**DAAM (Dishevelled associated activator of morphogenesis, isoform A), Drosophila melanogaster**

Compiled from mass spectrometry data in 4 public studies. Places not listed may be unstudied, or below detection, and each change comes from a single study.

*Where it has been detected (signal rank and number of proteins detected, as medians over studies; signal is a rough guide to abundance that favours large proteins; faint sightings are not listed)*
• S2R+ cells	rank 1600 of 4200 (1 study)
• head	rank 1900 of 5300 (3 studies, 1400 to 3000)

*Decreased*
• Drosophila S2R+ cells; Fl(2)d knockdown vs lacZ control knockdown: 1.9× (n=4)
• Drosophila S2R+ cells; Virilizer knockdown vs lacZ control knockdown: 2× (n=4)